Tanc2 Protein TANC2, Mus musculus

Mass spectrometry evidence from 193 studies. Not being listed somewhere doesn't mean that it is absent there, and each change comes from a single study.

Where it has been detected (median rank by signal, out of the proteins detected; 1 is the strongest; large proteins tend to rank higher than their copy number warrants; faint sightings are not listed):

  kidney glomerulus — no. 460 of 8800 (1 study)
  nucleus accumbens — no. 300 of 3400 (2 studies, 170 to 430)
  thalamus — no. 820 of 8800 (1 study)
  ventral mesencephalon — no. 400 of 1500 (1 study)
  Th2 cells — no. 1100 of 7200 (2 studies, 1000 to 1100)
  splenic CD4+ T cells — no. 620 of 1700 (1 study)
  ovary — no. 1500 of 6900 (2 studies, 860 to 2000)
  olfactory bulb — no. 1300 of 5200 (2 studies, 1200 to 1500)
  cultured hippocampal neurons — no. 1300 of 4400 (1 study)
  prefrontal cortex — no. 1500 of 5600 (4 studies, 690 to 1800)
  cortex — no. 1300 of 4200 (1 study)
  cortical neurons — no. 1500 of 5200 (8 studies, middle half 1300 to 2000)
  brain — no. 1800 of 5800 (34 studies, middle half 1300 to 2400)
  striatum — no. 1700 of 5700 (7 studies, 660 to 3000)
  cerebral cortex — no. 1700 of 5600 (12 studies, middle half 1200 to 2000)
  hippocampus — no. 1700 of 4500 (32 studies, middle half 1300 to 2100)
  cortical GFP-negative cells — no. 1700 of 4700 (1 study)
  hippocampal neurons — no. 2300 of 7300 (2 studies, 2000 to 2600)
  frontal cortex — no. 2000 of 5400 (2 studies, 1200 to 2800)
  glomerulus — no. 2400 of 7200 (2 studies, 740 to 4000)
  cortical neurons (Mus musculus with West Nile virus) — no. 2000 of 4800 (1 study)
  corpus callosum — no. 2200 of 5100 (2 studies, 1500 to 2800)
  mixed forebrain culture — no. 1800 of 3300 (1 study)
  primary neurons — no. 3100 of 9200 (1 study)
  hypothalamus — no. 2600 of 6300 (5 studies, 1900 to 4200)
  testis — no. 3200 of 9500 (2 studies, 1500 to 4900)
  forebrain — no. 2800 of 7600 (1 study)
  microglia — no. 2600 of 6300 (7 studies, 2100 to 4100)
  skin fibroblasts — no. 2500 of 5400 (1 study)
  kidney — no. 2700 of 6300 (6 studies, 2300 to 5400)
  ventral tegmental area — no. 2000 of 3200 (1 study)
  dorsal root ganglion — no. 3200 of 7900 (3 studies, 1800 to 3900)
  pancreatic islets — no. 3200 of 7200 (2 studies, 3000 to 3400)
  lung tumor — no. 2500 of 4400 (1 study)
  hippocampal CA pyramidal cell layer — no. 2300 of 3800 (1 study)
  dentate gyrus granule cell layer — no. 2400 of 3700 (1 study)
  cerebellum — no. 3100 of 6000 (3 studies, 2700 to 3100)
  NIH-3T3 cells — no. 3400 of 6800 (3 studies, 1800 to 3900)
  heart — no. 3300 of 5900 (2 studies, 3100 to 3400)
  cortico-hippocampal neurons — no. 2600 of 3800 (1 study)
  cultured microglia — no. 3700 of 7000 (1 study)
  dentate gyrus — no. 3100 of 4700 (1 study)
  midbrain — no. 3200 of 5100 (1 study)
  lymph node T cells — no. 3900 of 7000 (1 study)
  glomeruli — no. 4700 of 9700 (1 study)
  spermatocytes — no. 4000 of 7000 (1 study)
  neuroblastoma tumor — no. 4400 of 8200 (2 studies, 3900 to 4900)
  lung — no. 4300 of 7400 (2 studies, 4200 to 4300)
  kidney tubules — no. 3900 of 6100 (2 studies, 3800 to 4000)
  B16-F10 cells — no. 4700 of 7400 (1 study)
  subcutaneous adipose tissue — no. 5300 of 8700 (1 study)
  visceral adipose tissue — no. 5500 of 8700 (1 study)
  CD8+ T cells — no. 5200 of 7700 (1 study)
  pancreas — no. 5300 of 7900 (1 study)
  MIN6 cells — no. 5800 of 8300 (1 study)

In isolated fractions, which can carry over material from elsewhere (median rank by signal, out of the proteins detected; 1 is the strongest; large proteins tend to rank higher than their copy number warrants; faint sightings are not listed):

  brain, membranes — no. 420 of 3900 (3 studies, 360 to 870)
  cerebral cortex, synaptoneurosomes — no. 640 of 8600 (1 study)
  brain, synaptoneurosomes — no. 670 of 4300 (1 study)
  inferior colliculus, synaptosome-enriched P2 fraction — no. 740 of 4700 (1 study)
  brain, extracellular vesicles — no. 740 of 3700 (1 study)
  brain, synaptic vesicles — no. 780 of 3100 (1 study)
  prefrontal cortex, synaptic membranes — no. 870 of 3100 (1 study)
  cerebral cortex, synaptosomes — no. 1400 of 6400 (2 studies, 1000 to 1700)
  hippocampus, synaptosomes — no. 1500 of 6400 (2 studies, 1100 to 2000)
  brain microvessels, microvascular fragments — no. 2100 of 9100 (1 study)
  cerebral cortex, cytosol — no. 2200 of 8200 (1 study)
  hippocampus, cytosol — no. 2300 of 7800 (1 study)

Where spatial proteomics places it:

  plasma membrane (UniProt gives cell projection and dendritic spine) — cortical neurons

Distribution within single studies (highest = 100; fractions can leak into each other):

  brain 100, kidney 46, liver 22
  microglia 100, cultured microglia 57, BV-2 cells 4
  cerebral cortex 100, hippocampus 88, cerebellum 42
  brain 100, kidney 42, liver 34
  brain 100, kidney 51, gonadal adipose tissue 31, stomach 25, down to lung 23
  dorsal spinal cord 100, dorsal root ganglion 48, sciatic nerve 21
  frontal cortex 100, hippocampus 93, striatum 86, olfactory bulb 78, down to cerebellum 21

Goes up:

  primary CD4+ T cells from mice transduced with an empty vector; CD3/CD28 activation for 48 h vs non-stimulated, empty vector: quantified only in Control 48 h (n=4)
  immortalized adult-derived mouse microglial (IMG) cells; interleukin-4 (24 h) vs untreated, in wild type cells: 2.4-fold (n=3)
  quiescent primary lung fibroblasts from mice, grown to confluence in culture; 32 °C vs 37 °C, both in 350 mOsm/l medium: 1.4-fold (n=2)
  cultured primary mouse mast cells; IL-4 vs untreated: 3.4-fold (n=4)
  cultured primary mouse mast cells; IgE and IL-4 vs untreated: 3.4-fold (n=4)
  cultured primary mouse mast cells; IgE and IL-33 vs untreated: 1.7-fold (n=4)
  cultured primary mouse mast cells; IL-4 and IL-33 vs untreated: 4.4-fold (n=4)
  cultured primary mouse mast cells; IgE, IL-4 and IL-33 vs untreated: 3.5-fold (n=4)
  neocortex lysate of CD-1 mice; E15.5 vs E14: quantified only in E15.5 (n=3)
  sorted male germ cells from mouse testis; zygotene vs leptotene spermatocytes: 2.4-fold (n=3)
  sorted male germ cells from mouse testis; early diplotene vs late pachytene spermatocytes: 4.1-fold (n=3)

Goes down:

  splenic follicular B cells from mice, sorted and activated in culture with anti-IgM and IL-4 for 24 h; Myc knockout vs control: 1.9-fold (n=3)
  EpCAM+ colonic epithelial cells sorted from distal colon of C57BL/6 mice; wild-type C. rodentium-attached cells (6 dpi) vs uninfected: 1.8-fold (n=3)
  EpCAM+ colonic epithelial cells sorted from distal colon of C57BL/6 mice; CRM12 C. rodentium-attached cells (6 dpi) vs uninfected: 1.4-fold (n=3)
  CD11b-positive microglia isolated from cerebrum of mice; APP NL-G-F knock-in vs wild type, 12 months old: 1.5-fold (n=3)
  oocyte-like cells (mini-oocytes) induced in culture from mouse embryonic stem cells vs fully grown oocytes collected from ovaries of mice; 4F mini-oocytes (day 21) vs in vivo fully grown oocytes: 3.7-fold (n=3)
  oocyte-like cells (mini-oocytes) induced in culture from mouse embryonic stem cells vs fully grown oocytes collected from ovaries of mice; 8F mini-oocytes (day 21) vs in vivo fully grown oocytes: 3.7-fold (n=3)
  sorted male germ cells from mouse testis; early pachytene vs zygotene spermatocytes: 2-fold (n=3)
  flow-sorted splenic CD4+ T cells from Plasmodium chabaudi-infected mice at day 6 of infection; activated (CD11a-positive) vs control (CD11a-negative) CD4+ T cells, in P2rx7 knockout mice: quantified only in P2rx7-/- control (n=3)
  synaptic membrane fraction from striatum of mice; glutamatergic neuron-specific Fbxo7 knockout vs wild type: 4.2-fold (n=3)
  in vitro polarised CD4+ T cells from spleen and lymph nodes of mice; pathogenic Th2 (TSLP + anti-GITR) vs classical Th2 polarisation, in HDAC1 knockout cells: 2.8-fold (n=4)

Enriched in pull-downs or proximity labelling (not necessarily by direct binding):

  pull-downs with anti-gephyrin or control binders from cortex and hippocampus lysates of adult C57BL/6J mice; anti-gephyrin DARPin-hFc 27G2 pull-down vs control DARPin E3_5-hFc pull-down: quantified only in DARPin 27G2 (n=3, technical repeats)
  immunoprecipitates from brain hemispheres of newborn (P0) mice; anti-MYT1L pull-down vs IgG control, in wild-type mice: 110-fold (n=3)
  immunoprecipitates from brain hemispheres of newborn (P0) mice; anti-MYT1L pull-down vs IgG control, in homozygous Myt1l mutant mice: 100-fold (n=3)
  streptavidin pull-downs of biotinylated proteins from mouse cortical neurons; PSD95 turboID vs cytosolic turboID: 2.9-fold (n=2)
  streptavidin pull-downs of biotinylated proteins from mouse cortical neurons; PSD95 turboID vs no turboID: 3.3-fold (n=2)
  streptavidin pull-downs of biotinylated proteins from cultured mouse embryonic cortical neurons; Myc-BirA*-TRIM9 deltaRING pull-down vs Myc-BirA* alone: 4.5-fold (n=2)
  streptavidin pull-downs of biotinylated proteins from cultured mouse embryonic cortical neurons; Myc-BirA*-TRIM67 deltaRING pull-down vs Myc-BirA* alone: 3.8-fold (n=2)
  biotinylated proteins captured from hippocampal CA1 pyramidal neurons of mice; PSD95 intrabody-TurboID vs control TurboID, wild-type mice, 1 month: 3.6-fold (n=4)
  biotinylated proteins captured from hippocampal CA1 pyramidal neurons of mice; PSD95 intrabody-TurboID vs control TurboID, AppNL-G-F mice, 1 month: 3.6-fold (n=4)
  biotinylated proteins captured from hippocampal CA1 pyramidal neurons of mice; PSD95 intrabody-TurboID vs control TurboID, wild-type mice, 6 months: 3.2-fold (n=4)
  biotinylated proteins captured from hippocampal CA1 pyramidal neurons of mice; PSD95 intrabody-TurboID vs control TurboID, AppNL-G-F mice, 6 months: 3.4-fold (n=4); this study has 4 more such comparisons
  streptavidin pull-downs of biotinylated proteins from mouse im-PSC-C2 pancreatic fibroblasts; BirA*-TRIP6 proximity labelling vs BirA* alone: quantified only in TRIP6 bait (n=3)
  streptavidin pull-downs of TurboID-biotinylated proteins from mouse N2a neuroblastoma cells stably expressing TurboID, labelled with 50 µM biotin for 30 min; BIN1 isoform 1-TurboID vs cytosolic TurboID proximity labeling: 2.2-fold (n=3)
  streptavidin pull-downs from somatosensory cortex of Tlx3-Cre mice (layer 5 IT neurons); PSD-targeted TurboID vs no TurboID: 5.7-fold (n=2)
  streptavidin pull-downs from somatosensory cortex of Tlx3-Cre mice (layer 5 IT neurons); PSD-targeted TurboID vs cytoplasmic TurboID: 2.9-fold (n=3)
  streptavidin pull-downs from somatosensory cortex of Sim1-Cre mice (layer 5 PT neurons); PSD-targeted TurboID vs no TurboID: 4.5-fold (n=2)
  streptavidin pull-downs from somatosensory cortex of Sim1-Cre mice (layer 5 PT neurons); PSD-targeted TurboID vs cytoplasmic TurboID: 2.4-fold (n=3)

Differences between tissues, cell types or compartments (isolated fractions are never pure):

  Mus musculus; isolated brain endothelial cells vs full brain tissue: 3.9-fold lower (n=4)
  Mus musculus synaptic membranes; cerebellum vs hippocampus, males: 13-fold lower (n=4)
  Mus musculus; cerebellum vs frontal cortex: 4.7-fold lower (n=8)
  Mus musculus; dorsal spinal cord vs dorsal root ganglia: 2.1-fold higher (n=6)
  Mus musculus; kidney vs brain: 2.2-fold lower (n=2)
  Mus musculus; kidney vs brain: 2.4-fold lower (n=2)
  Mus musculus; liver vs brain: 4.6-fold lower (n=2)
  Mus musculus; liver vs brain: 3-fold lower (n=2)

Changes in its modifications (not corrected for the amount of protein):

  S1446 phosphorylation (A2A690): 3T3-L1 adipocytes differentiated in culture from fibroblasts; insulin stimulation vs no insulin, both untreated: 5.7-fold higher (n=4)
  S1446 phosphorylation (A2A690): brain (anterior left hemisphere) of mice; P301S (PS19) tauopathy model vs wild type: 1.7-fold higher (n=4)
  S1446 phosphorylation (UID76342): mouse IB10 embryonic stem cells; 0.1 Gy X-rays vs unirradiated, 0.5 h after irradiation: 2.1-fold lower (n=6)
  S1449 phosphorylation (A2A690): 3T3-L1 adipocytes differentiated in culture from fibroblasts; insulin stimulation vs no insulin, both untreated: 5.6-fold higher (n=4)
  S1449 phosphorylation (A2A690): ULK1/ULK2 double knockout mouse embryonic fibroblasts; HBSS starvation (1 h) vs fed DMEM, in ULK1-re-expressing cells: 2.5-fold lower (n=5)
  S1449 phosphorylation (UID76343): mouse IB10 embryonic stem cells; 0.1 Gy X-rays vs unirradiated, 0.5 h after irradiation: 2.1-fold lower (n=6)
  S1462 phosphorylation (A2A690): 3T3-L1 adipocytes differentiated in culture from fibroblasts; insulin stimulation vs no insulin, both untreated: 6.5-fold higher (n=4)
  S1462 phosphorylation (A2A690): brain (anterior left hemisphere) of mice; P301S (PS19) tauopathy model vs wild type: 1.7-fold higher (n=4)
  S1462 phosphorylation (A2A690): ULK1/ULK2 double knockout mouse embryonic fibroblasts; HBSS starvation (1 h) vs fed DMEM, in ULK1-re-expressing cells: 3.3-fold lower (n=5)
  S1462 phosphorylation (A2A690): mouse NMuMG mammary epithelial cells stably expressing the indicated construct; Fgfr2 lacking exon 18 overexpression vs GFP: 2.9-fold higher (n=4)
  S1466 phosphorylation (A2A690): mouse 3T3-L1 adipocytes differentiated in culture; insulin (100 nM, 10 min) vs no insulin, in MPQ-treated cells: quantified only in MPQ insulin (n=4)
  S1480 phosphorylation (A2A690): mouse NIH3T3 cell clones stably expressing human Erk1; day 3 vs day 1 after plating, Erk1 R84H: 2.9-fold lower (n=3)
  S1480 phosphorylation (A2A690): mouse NIH3T3 cell clones stably expressing human Erk1; day 3 vs day 1 after plating, Erk1 R84S: 2.6-fold lower (n=3)
  S1480 phosphorylation (A2A690): striatum of mice; low dose SKF vs vehicle: quantified only in vehicle (n=4)
  S1549 phosphorylation (A2A690): ULK1/ULK2 double knockout mouse embryonic fibroblasts; HBSS starvation (1 h) vs fed DMEM, in ULK1-re-expressing cells: 2-fold lower (n=5)
  S1549 phosphorylation (A2A690): quiescent primary lung fibroblasts from mice, grown to confluence in culture; 32 °C vs 37 °C, both in 350 mOsm/l medium: 1.4-fold higher (n=2)
  S1564 phosphorylation (A2A690): hippocampus of adult male C57BL/6N mice; pilocarpine-induced status epilepticus vs mock treatment, both 4 h after, diazepam given to both: 1.5-fold lower (n=4)
  S1583 phosphorylation (A2A690): hippocampus of 4-week-old mice; TrkC D240A;D242A knock-in vs wild type: 1.3-fold higher (n=4)
  S1583 phosphorylation (A2A690): mouse NMuMG mammary epithelial cells stably expressing the indicated construct; Fgfr2 lacking exon 18 overexpression vs GFP: 2.2-fold higher (n=4)
  S1583 phosphorylation (A2A690): mouse NMuMG mammary epithelial cells stably expressing the indicated construct; Fgfr2 lacking exon 18 vs full-length Fgfr2: 2.1-fold higher (n=4)
  S169 phosphorylation (A2A690): ULK1/ULK2 double knockout mouse embryonic fibroblasts; HBSS starvation (1 h) vs fed DMEM, in ULK1-re-expressing cells: 1.6-fold lower (n=5)
  S1981 phosphorylation (A2A690): ULK1/ULK2 double knockout mouse embryonic fibroblasts; HBSS starvation (1 h) vs fed DMEM, in ULK1-re-expressing cells: 2.4-fold lower (n=5)
  S1981 phosphorylation (A2A690): mouse NIH3T3 cell clones stably expressing human Erk1; day 3 vs day 1 after plating, Erk1 R84H: 2.8-fold lower (n=3)
  S400 phosphorylation (A2A690): cortex of 4-6 week-old mice; TrkC D240A;D242A knock-in vs wild type: 1.7-fold lower (n=4)
  S430+T434 phosphorylation (A2A690): cortex of 4-6 week-old mice; TrkC D240A;D242A knock-in vs wild type: 1.5-fold lower (n=4)
  S5 phosphorylation (A2A690): ULK1/ULK2 double knockout mouse embryonic fibroblasts; HBSS starvation (1 h) vs fed DMEM, in ULK1-re-expressing cells: 2-fold lower (n=5)
  T236 phosphorylation (A2A690): cultured hippocampal neurons from mouse embryos (DIV21); high KCl (56 mM, 5 min) vs low KCl (5.6 mM, 5 min): 1.4-fold lower (n=4)
  T307 phosphorylation (A2A690): cortex of 4-6 week-old mice; TrkC D240A;D242A knock-in vs wild type: 1.5-fold higher (n=4)
  T434 phosphorylation (A2A690): ULK1/ULK2 double knockout mouse embryonic fibroblasts; HBSS starvation (1 h) vs fed DMEM, in ULK1-re-expressing cells: 1.8-fold lower (n=5)